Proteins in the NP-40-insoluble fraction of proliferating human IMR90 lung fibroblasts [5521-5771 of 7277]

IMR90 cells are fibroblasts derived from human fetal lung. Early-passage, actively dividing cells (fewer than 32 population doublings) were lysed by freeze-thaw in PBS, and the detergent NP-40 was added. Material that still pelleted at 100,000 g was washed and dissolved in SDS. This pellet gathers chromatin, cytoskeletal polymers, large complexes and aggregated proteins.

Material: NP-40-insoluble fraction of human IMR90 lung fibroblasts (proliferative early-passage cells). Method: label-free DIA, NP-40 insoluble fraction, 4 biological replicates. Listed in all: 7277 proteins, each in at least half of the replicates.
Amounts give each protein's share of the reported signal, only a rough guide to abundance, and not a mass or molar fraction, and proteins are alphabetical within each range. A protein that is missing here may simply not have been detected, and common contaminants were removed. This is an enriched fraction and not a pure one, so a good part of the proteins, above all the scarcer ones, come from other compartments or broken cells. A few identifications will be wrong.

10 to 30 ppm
Protein AAR2 homolog (AAR2); Iron-sulfur clusters transporter ABCB7, mitochondrial (ABCB7): known location: mitochondrion; Alpha/beta hydrolase domain-containing protein 17C (ABHD17C): known location: recycling endosome membrane and cell projection; (Lyso)-N-acylphosphatidylethanolamine lipase (ABHD4); Adhesion G protein-coupled receptor L2 (ADGRL2): known location: postsynaptic cell membrane; Angiomotin-like protein 2 (AMOTL2): known location: recycling endosome and cytoplasm; Serine/threonine-protein phosphatase 6 regulatory ankyrin repeat subunit B (ANKRD44); AP-1 complex subunit gamma-like 2 (AP1G2): known location: Golgi and cytoplasmic vesicle membrane; AP-1 complex subunit sigma-3 (AP1S3): known location: Golgi and cytoplasmic vesicle membrane; Methylthioribulose-1-phosphate dehydratase (APIP): known location: cytoplasm; Aprataxin and PNK-like factor (APLF): known location: nucleus and chromosome; Aquaporin-11 (AQP11): known location: endoplasmic reticulum and cytoplasmic vesicle membrane; Rho guanine nucleotide exchange factor 6 (ARHGEF6): known location: cell projection and lamellipodium.
Armadillo repeat-containing protein 5 (ARMC5): known location: nucleus and chromosome; Arylsulfatase K (ARSK): known location: secreted and lysosome; ATPase family AAA domain-containing protein 5 (ATAD5): known location: nucleus; Autophagy-related protein 2 homolog B (ATG2B): known location: preautophagosomal structure membrane and lipid droplet; Serine-protein kinase ATM (ATM): known location: nucleus and cytoplasmic vesicle; ATP synthase mitochondrial F1 complex assembly factor 2 (ATPAF2): known location: mitochondrion; BAR/IMD domain-containing adapter protein 2-like 1 (BAIAP2L1): known location: cytoplasm and cytoskeleton; Ubiquitin carboxyl-terminal hydrolase BAP1 (BAP1): known location: cytoplasm and nucleus; B-cell CLL/lymphoma 7 protein family member C (BCL7C); Dehydrogenase/reductase SDR family member 6 (BDH2): known location: cytoplasm; Protein bicaudal C homolog 1 (BICC1): known location: cytoplasm; BTB/POZ domain-containing protein 10 (BTBD10): known location: nucleus and cytoplasm; Mitotic checkpoint serine/threonine-protein kinase BUB1 beta (BUB1B): known location: cytoplasm and nucleus.
Glycoprotein-N-acetylgalactosamine 3-beta-galactosyltransferase 1 (C1GALT1): known location: membrane; Phospholipid transfer protein C2CD2L (C2CD2L): known location: endoplasmic reticulum and cell membrane; Calcineurin-binding protein cabin-1 (CABIN1): known location: nucleus; Caskin-2 (CASKIN2): known location: cytoplasm; E3 ubiquitin-protein ligase Hakai (CBLL1): known location: nucleus and nucleoplasm; Chromobox protein homolog 2 (CBX2): known location: nucleus and chromosome; Coiled-coil domain-containing protein 85C (CCDC85C): known location: cell junction and tight junction; Cyclin-H (CCNH): known location: nucleus; Copper chaperone for superoxide dismutase (CCS): known location: cytoplasm; CD2-associated protein (CD2AP): known location: cytoplasm and cytoskeleton; Codanin-1 (CDAN1): known location: cytoplasm and nucleus; M-phase inducer phosphatase 3 (CDC25C): known location: nucleus; Centromere protein C (CENPC): known location: nucleus and chromosome.
Centrosomal protein 20 (CEP20): known location: cytoplasm and cytoskeleton; Centrosomal protein of 76 kDa (CEP76): known location: cytoplasm and cytoskeleton; Chromatin assembly factor 1 subunit A (CHAF1A): known location: nucleus; Cytosolic iron-sulfur assembly component 3 (CIAO3); Cap-specific mRNA (nucleoside-2'-O-)-methyltransferase 1 (CMTR1): known location: nucleus; Catechol O-methyltransferase domain-containing protein 1 (COMTD1): known location: membrane; Cytoplasmic polyadenylation element-binding protein 4 (CPEB4): known location: cytoplasm and cell projection; CREB-binding protein (CREBBP): known location: cytoplasm and nucleus; CTD small phosphatase-like protein (CTDSPL): known location: nucleus; DALR anticodon-binding domain-containing protein 3 (DALRD3); DDB1- and CUL4-associated factor 11 (DCAF11); Probable ATP-dependent RNA helicase DDX60 (DDX60): known location: cytoplasm; Deoxyhypusine synthase (DHPS).
Polyprenol dehydrogenase (DHRSX): known location: lipid droplet and secreted; Probable ATP-dependent RNA helicase DHX35 (DHX35); Disks large homolog 1 (DLG1): known location: cell membrane and basolateral cell membrane; Dystrophin (DMD): known location: cell membrane and sarcolemma; DmX-like protein 2 (DMXL2): known location: cytoplasmic vesicle and secretory vesicle; DnaJ homolog subfamily B member 5 (DNAJB5); DnaJ homolog subfamily C member 5 (DNAJC5): known location: cytoplasm and cytosol; Dedicator of cytokinesis protein 4 (DOCK4): known location: cell membrane and cell projection; Dual specificity protein phosphatase 14 (DUSP14); Segment polarity protein dishevelled homolog DVL-2 (DVL2): known location: cell membrane and cytoplasm; Cytoplasmic dynein 2 heavy chain 1 (DYNC2H1): known location: cytoplasm and cytoskeleton; Extracellular matrix protein 1 (ECM1): known location: secreted and extracellular space; Eukaryotic elongation factor 2 kinase (EEF2K).
Ephrin-B1 (EFNB1): known location: cell membrane and membrane raft; Cytosolic endo-beta-N-acetylglucosaminidase (ENGASE): known location: cytoplasm and cytosol; Protein 4.1 (EPB41): known location: cytoplasm and cytoskeleton; Enhancer of polycomb homolog 1 (EPC1): known location: nucleus and cytoplasm; ETS domain-containing transcription factor ERF (ERF): known location: nucleus; N-acetyltransferase ESCO1 (ESCO1): known location: nucleus and chromosome; ESF1 homolog (ESF1): known location: nucleus and nucleolus; Exosome complex component RRP4 (EXOSC2): known location: cytoplasm and nucleus; Serine protease FAM111A (FAM111A): known location: nucleus and chromosome; Protein FAM3A (FAM3A): known location: secreted; Fibrosin (FBRS); F-box/LRR-repeat protein 17 (FBXL17): known location: cytoplasm and nucleus; F-box/WD repeat-containing protein 4 (FBXW4).
Fasciculation and elongation protein zeta-2 (FEZ2); FIGNL1-interacting regulator of recombination and mitosis (FIRRM): known location: chromosome and centromere; Forkhead box protein P4 (FOXP4): known location: nucleus; Granule associated Rac and RHOG effector protein 1 (GARRE1): known location: cytoplasm and p-body; GRIP and coiled-coil domain-containing protein 1 (GCC1): known location: cytoplasm and Golgi; Glucose-induced degradation protein 4 homolog (GID4); Glyoxalase domain-containing protein 4 (GLOD4): known location: mitochondrion; Golgin subfamily A member 1 (GOLGA1): known location: Golgi and cytoplasmic vesicle; Golgin subfamily A member 4 (GOLGA4): known location: cytoplasm and Golgi; Glycerol-3-phosphate acyltransferase 4 (GPAT4): known location: endoplasmic reticulum; Growth factor receptor-bound protein 10 (GRB10): known location: cytoplasm; HAUS augmin-like complex subunit 5 (HAUS5): known location: cytoplasm and cytoskeleton; Headcase protein homolog (HECA).
Beta-hexosaminidase subunit alpha (HEXA): known location: lysosome; Adenosine 5'-monophosphoramidase HINT1 (HINT1): known location: cytoplasm and nucleus; HCLS1-binding protein 3 (HS1BP3); Heat shock 70 kDa protein 4L (HSPA4L): known location: cytoplasm and nucleus; Inhibitor of Bruton tyrosine kinase (IBTK): known location: cytoplasm and membrane; Intraflagellar transport protein 70A (IFT70A): known location: cell projection and cilium; Intraflagellar transport protein 81 homolog (IFT81): known location: cell projection and cilium; Insulin-like growth factor-binding protein 7 (IGFBP7): known location: secreted; Chromatin-remodeling ATPase INO80 (INO80): known location: cytoplasm and nucleus; Inositol polyphosphate 5-phosphatase K (INPP5K): known location: endoplasmic reticulum and cytoplasm; KICSTOR complex protein ITFG2 (ITFG2): known location: lysosome; Integrin alpha-7 (ITGA7): known location: membrane; Kelch repeat and BTB domain-containing protein 7 (KBTBD7): known location: cytoplasm and nucleus.
Lysine-specific demethylase 5B (KDM5B): known location: nucleus; Protein KHNYN (KHNYN); Kinesin-like protein KIF16B (KIF16B): known location: cytoplasm and cytoskeleton; Kinesin-like protein KIFC3 (KIFC3): known location: cell junction and adherens junction; Kelch domain-containing protein 2 (KLHDC2): known location: nucleus; Kelch-like protein 5 (KLHL5): known location: cytoplasm and cytoskeleton; Histone-lysine N-methyltransferase 2A (KMT2A): known location: nucleus; Serine/threonine-protein kinase LATS1 (LATS1): known location: cytoplasm and cytoskeleton; tRNA wybutosine-synthesizing protein 4 (LCMT2); DNA ligase 4 (LIG4): known location: nucleus; Acyl-CoA:lysophosphatidylglycerol acyltransferase 1 (LPGAT1): known location: endoplasmic reticulum; Protein LSM14 homolog B (LSM14B): known location: cytoplasm and cytoplasmic ribonucleoprotein granule; Latent transforming growth factor beta binding protein 2 (LTBP2).
Membrane-associated guanylate kinase, WW and PDZ domain-containing protein 2 (MAGI2): known location: cytoplasm and late endosome; Mitogen-activated protein kinase kinase kinase 5 (MAP3K5): known location: cytoplasm and endoplasmic reticulum; E3 ubiquitin-protein ligase MARCHF7 (MARCHF7): known location: cytoplasm; Meiosis regulator and mRNA stability factor 1 (MARF1): known location: peroxisome; Methylcrotonoyl-CoA carboxylase beta chain, mitochondrial (MCCC2): known location: mitochondrion; Molybdate-anion transporter (MFSD5): known location: cell membrane; Methylmalonic aciduria type A protein, mitochondrial (MMAA): known location: mitochondrion and cytoplasm; Vacuolar fusion protein MON1 homolog B (MON1B); M-phase phosphoprotein 6 (MPHOSPH6): known location: nucleus and nucleolus; Bifunctional methylenetetrahydrofolate dehydrogenase/cyclohydrolase, mitochondrial (MTHFD2): known location: mitochondrion; Phosphatidylinositol-3,5-bisphosphate 3-phosphatase MTMR3 (MTMR3): known location: cytoplasm and cytosol; Unconventional myosin-IXa (MYO9A): known location: membrane and cytoplasm; Myopalladin (MYPN): known location: cytoplasm and nucleus.
Neurobeachin-like protein 1 (NBEAL1); Bifunctional heparan sulfate N-deacetylase/N-sulfotransferase 1 (NDST1): known location: Golgi; E3 ubiquitin-protein ligase NEDD4-like (NEDD4L): known location: cytoplasm and Golgi; Endonuclease 8-like 2 (NEIL2): known location: nucleus; Neuralized-like protein 4 (NEURL4): known location: cytoplasm and cytoskeleton; Nuclear factor of activated T-cells, cytoplasmic 4 (NFATC4): known location: cytoplasm and nucleus; Transcriptional repressor NF-X1 (NFX1): known location: nucleus; Nicotinamide/nicotinic acid mononucleotide adenylyltransferase 1 (NMNAT1): known location: nucleus; Probable aminopeptidase NPEPL1 (NPEPL1); GATOR1 complex protein NPRL3 (NPRL3): known location: lysosome; Nuclear respiratory factor 1 (NRF1): known location: nucleus; Histone-lysine N-methyltransferase NSD3 (NSD3): known location: nucleus and chromosome; NSFL1 cofactor p47 (NSFL1C): known location: nucleus and Golgi.
Non-structural maintenance of chromosomes element 4 homolog A (NSMCE4A): known location: nucleus and chromosome; 8-oxo-dGDP phosphatase NUDT18 (NUDT18); Mitochondrial coenzyme A diphosphatase NUDT8 (NUDT8): known location: mitochondrion; Origin recognition complex subunit 1 (ORC1): known location: nucleus; Origin recognition complex subunit 3 (ORC3): known location: nucleus and chromosome; Proton-activated chloride channel (PACC1): known location: cell membrane; Poly(A)-specific ribonuclease PARN (PARN): known location: nucleus and cytoplasm; Phenazine biosynthesis-like domain-containing protein (PBLD); Pre-B-cell leukemia transcription factor 2 (PBX2): known location: nucleus; Protocadherin gamma-A11 (PCDHGA11): known location: cell membrane; Protocadherin gamma-B3 (PCDHGB3): known location: cell membrane; Pericentrin (PCNT): known location: cytoplasm and cytoskeleton; E3 ubiquitin-protein ligase PDZRN3 (PDZRN3): known location: synapse and cytoplasm.
Peroxisomal targeting signal 1 receptor (PEX5): known location: cytoplasm and cytosol; PHD finger protein 3 (PHF3); Phosphatidylinositol 4,5-bisphosphate 3-kinase catalytic subunit delta isoform (PIK3CD): known location: cytoplasm; Membrane-associated phosphatidylinositol transfer protein 1 (PITPNM1): known location: cytoplasm and Golgi; Pleckstrin homology domain-containing family A member 3 (PLEKHA3): known location: Golgi; Purine nucleoside phosphorylase (PNP): known location: cytoplasm; Periostin (POSTN): known location: Golgi and secreted; Protein phosphatase 1F (PPM1F); Protein phosphatase 1 regulatory subunit 21 (PPP1R21): known location: early endosome; Protein phosphatase PTC7 homolog (PPTC7): known location: mitochondrion; Peroxiredoxin-like 2A (PRXL2A): known location: cytoplasm and secreted; Proteasome subunit beta type-10 (PSMB10): known location: cytoplasm and nucleus; Receptor-type tyrosine-protein phosphatase eta (PTPRJ): known location: cell membrane and cell projection.
Queuosine 5'-phosphate N-glycosylase/hydrolase (QNG1); Ras-related protein Rab-38 (RAB38): known location: cell membrane and melanosome; Ras association domain-containing protein 8 (RASSF8); E3 ubiquitin-protein ligase RBBP6 (RBBP6): known location: nucleus and nucleolus; Roquin-2 (RC3H2): known location: cytoplasm and p-body; Ral guanine nucleotide dissociation stimulator-like 1 (RGL1); RecQ-mediated genome instability protein 1 (RMI1): known location: nucleus; Ribosomal protein S6 kinase beta-2 (RPS6KB2): known location: cytoplasm and nucleus; SR-related and CTD-associated factor 8 (SCAF8): known location: nucleus; Epimerase family protein SDR39U1 (SDR39U1); Protein transport protein Sec61 subunit alpha isoform 2 (SEC61A2): known location: endoplasmic reticulum; Sentrin-specific protease 6 (SENP6): known location: nucleus; Septin-8 (SEPTIN8): known location: cytoplasm and cytoskeleton.
SH2 domain-containing protein 4A (SH2D4A): known location: cytoplasm; Serine/threonine-protein kinase SIK2 (SIK2): known location: cytoplasm and endoplasmic reticulum; NAD-dependent protein deacetylase sirtuin-3, mitochondrial (SIRT3): known location: mitochondrion; Sodium-dependent phosphate transporter 2 (SLC20A2): known location: cell membrane and apical cell membrane; Peroxisomal membrane protein PMP34 (SLC25A17): known location: cytoplasm and peroxisome; Mitochondrial adenyl nucleotide antiporter SLC25A25 (SLC25A25): known location: mitochondrion; Mitochondrial outer membrane protein SLC25A46 (SLC25A46): known location: mitochondrion; Solute carrier family 2, facilitated glucose transporter member 3 (SLC2A3): known location: cell membrane and perikaryon; Solute carrier family 35 member F5 (SLC35F5): known location: membrane; Mothers against decapentaplegic homolog 6 (SMAD6): known location: nucleus; Structural maintenance of chromosomes protein 5 (SMC5): known location: nucleus and chromosome; Sorting nexin-19 (SNX19): known location: early endosome membrane and cytoplasmic vesicle membrane; Sorting nexin-24 (SNX24): known location: cytoplasmic vesicle membrane.
Transcription factor Sp3 (SP3): known location: nucleus and pml body; Spatacsin (SPG11): known location: cytoplasm and cytosol; Mitochondrial inner membrane m-AAA protease component paraplegin (SPG7): known location: mitochondrion; Sphingosine kinase 2 (SPHK2): known location: cytoplasm and nucleus; Suppression of tumorigenicity 7 (ST7); Stromal interaction molecule 2 (STIM2): known location: endoplasmic reticulum; Transcriptional adapter 1 (TADA1): known location: nucleus; TATA box-binding protein-associated factor RNA polymerase I subunit C (TAF1C): known location: nucleus and nucleolus; TAF5-like RNA polymerase II p300/CBP-associated factor-associated factor 65 kDa subunit 5L (TAF5L): known location: nucleus; Threonine--tRNA ligase 2, cytoplasmic (TARS3): known location: cytoplasm and nucleus; TBC1 domain family member 13 (TBC1D13): known location: membrane and cytoplasm; Telomerase protein component 1 (TEP1): known location: nucleus and chromosome; Trans-Golgi network integral membrane protein 2 (TGOLN2): known location: cell membrane and Golgi.
Thrombospondin-2 (THBS2); Triokinase/FMN cyclase (TKFC); Transducin-like enhancer protein 3 (TLE3): known location: nucleus; Transducin-like enhancer protein 4 (TLE4): known location: nucleus; Transmembrane 7 superfamily member 3 (TM7SF3): known location: cell membrane; Transmembrane protein 119 (TMEM119): known location: cell membrane and cytoplasm; Tumor necrosis factor alpha-induced protein 2 (TNFAIP2); TRAF2 and NCK-interacting protein kinase (TNIK): known location: nucleus and cytoplasm; 182 kDa tankyrase-1-binding protein (TNKS1BP1): known location: nucleus and cytoplasm; Trinucleotide repeat-containing gene 6A protein (TNRC6A): known location: cytoplasm and p-body; Torsin-1A-interacting protein 2 (TOR1AIP2): known location: endoplasmic reticulum and nucleus; TRAF3-interacting protein 1 (TRAF3IP1): known location: cytoplasm and cytoskeleton; Trafficking protein particle complex subunit 9 (TRAPPC9): known location: Golgi and endoplasmic reticulum.
Tripartite motif-containing protein 44 (TRIM44); tRNA (guanine(37)-N(1))-methyltransferase (TRMT5): known location: mitochondrion and nucleus; CCA tRNA nucleotidyltransferase 1, mitochondrial (TRNT1): known location: mitochondrion and cytoplasm; Short transient receptor potential channel 4-associated protein (TRPC4AP): known location: cytoplasm and perinuclear region; Terminal uridylyltransferase 4 (TUT4): known location: nucleus and cytoplasm; Non-receptor tyrosine-protein kinase TYK2 (TYK2); Ubiquitin-conjugating enzyme E2 S (UBE2S); E3 ubiquitin-protein ligase E3D (UBE3D): known location: cytoplasm; UBX domain-containing protein 7 (UBXN7): known location: nucleus; Uridine-cytidine kinase 1 (UCK1); Protein unc-119 homolog B (UNC119B): known location: cell projection and cilium; Ubiquitin carboxyl-terminal hydrolase 28 (USP28): known location: nucleus and nucleoplasm; Valine--tRNA ligase, mitochondrial (VARS2): known location: mitochondrion.
Synaptic vesicle membrane protein VAT-1 homolog-like (VAT1L); WD repeat-containing protein 41 (WDR41): known location: cytoplasm; WD repeat domain phosphoinositide-interacting protein 4 (WDR45): known location: preautophagosomal structure and cytoplasm; WD repeat-containing protein 62 (WDR62): known location: nucleus and cytoplasm; DNA repair protein XRCC3 (XRCC3): known location: nucleus and cytoplasm; Protein YIPF6 (YIPF6): known location: Golgi; Ubiquitin thioesterase OTU1 (YOD1): known location: cytoplasm; Protein zer-1 homolog (ZER1); Zinc finger protein 64 (ZFP64): known location: nucleus; Zinc finger FYVE domain-containing protein 9 (ZFYVE9): known location: cytoplasm and early endosome membrane; Zinc finger MYM-type protein 3 (ZMYM3): known location: nucleus; Zinc finger protein 106 (ZNF106): known location: nucleus and nucleolus; Zinc finger protein 281 (ZNF281): known location: nucleus.
Zinc finger protein 317 (ZNF317): known location: nucleus; Zinc finger protein 384 (ZNF384): known location: nucleus; Zinc finger protein 629 (ZNF629): known location: nucleus; E3 ubiquitin-protein ligase ZNRF1 (ZNRF1): known location: endosome and lysosome.